**trpS (Tryptophan--tRNA ligase) in Escherichia coli**

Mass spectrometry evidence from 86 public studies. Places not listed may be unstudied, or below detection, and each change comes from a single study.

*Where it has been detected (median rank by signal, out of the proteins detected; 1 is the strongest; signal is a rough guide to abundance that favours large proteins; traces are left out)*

- cultured cells (Escherichia coli with Piromyces finnis)	#270 of 1600 (1 study)
- cultured cells (Escherichia coli with Escherichia virus T7)	#380 of 2700 (1 study)
- cultured cells	#320 of 1600 (72 studies, middle half 250 to 420)
- cultured cells (Escherichia coli with Eggerthella lenta)	#330 of 1300 (1 study)
- adhered cells	#310 of 1000 (1 study)
- biofilm	#520 of 2100 (2 studies, 320 to 710)
- cultured cells (Escherichia coli with Escherichia phage hildybeyeler)	#560 of 2400 (1 study)
- SNU-C5 cells (Homo sapiens with Escherichia coli)	#3800 of 9100 (1 study)

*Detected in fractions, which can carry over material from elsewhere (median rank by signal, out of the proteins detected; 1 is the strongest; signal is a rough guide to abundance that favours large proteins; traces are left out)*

- culture medium (Escherichia phage lambda with Escherichia coli)	#180 of 1500 (1 study)
- cultured cells, protein aggregates	#400 of 2400 (1 study)
- cultured cells, insoluble fraction	#350 of 1600 (2 studies, 120 to 580)
- cultured cells, 20S particles	#300 of 1100 (1 study)
- cultured cells, soluble fraction	#460 of 2100 (1 study)
- cultured cells, membrane vesicles	#440 of 1500 (1 study)

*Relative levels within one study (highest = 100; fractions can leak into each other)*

- fractions of cultured cells: membrane vesicles 100, membrane vesicles, gradient fraction 8 95, membrane vesicles, gradient fraction 10 85, membrane vesicles, gradient fraction 11 84, down to membrane vesicles, gradient fraction 3 41
- fractions of cultured cells: Tris-soluble fraction 100, Tris/Triton X-100-soluble fraction 13

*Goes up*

- periplasmic hGH production (Hbp signal peptide) vs empty vector — Escherichia coli W3110 Δrha cells carrying a rhamnose-inducible expression vector, grown in LB — 2.2× (n=3)
- periplasmic hGH production (OmpA signal peptide) vs empty vector — Escherichia coli W3110 Δrha cells carrying a rhamnose-inducible expression vector, grown in LB — 1.8× (n=3)
- 90 min outgrowth vs stationary phase (0 min) — Escherichia coli K-12 cells growing in LB — 2.8× (n=2)
- hfq deletion vs wild type — Escherichia coli K-12 MG1655 cells grown in Gutnick minimal medium and nitrogen-starved for 24 h — 1.4× (n=3)
- EPEC-0 infection (2 h) vs uninfected — human SNU-C5 colorectal cancer cells — 4.3× (n=2)
- EPEC-1 infection (2 h) vs uninfected — human SNU-C5 colorectal cancer cells — 18× (n=2)
- EPEC-2 infection (2 h) vs uninfected — human SNU-C5 colorectal cancer cells — 15× (n=2)
- EPEC-1 TirAA infection (2 h) vs uninfected — human SNU-C5 colorectal cancer cells — 21× (n=2)

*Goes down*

- sdsR deletion vs wild type — Escherichia coli K-12 MG1655 cells grown in Gutnick minimal medium and nitrogen-starved for 24 h — 1.4× (n=3)

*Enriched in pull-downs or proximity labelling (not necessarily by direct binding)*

- phosphohistidine analog probe pull-down vs methyl control probe pull-down — photoaffinity probe streptavidin pull-downs from Escherichia coli K-12 lysate — 2.7× (n=3)
- DXPS-ABP 1 adduct pull-down vs biotin control — pull-downs from Escherichia coli MG1655 lysate with immobilized DXPS-ABP 1 adducts — 2.2× (n=3, technical repeats)

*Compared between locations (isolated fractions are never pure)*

- Tris/Triton X-100-soluble fraction vs Tris-soluble fraction — Escherichia coli K-12 MG1655 cells grown in LB to early stationary phase — 4.1× lower (n=3)
- outer membrane vesicles vs parent whole bacteria — Escherichia coli cultured cells — 2.4× higher (n=3)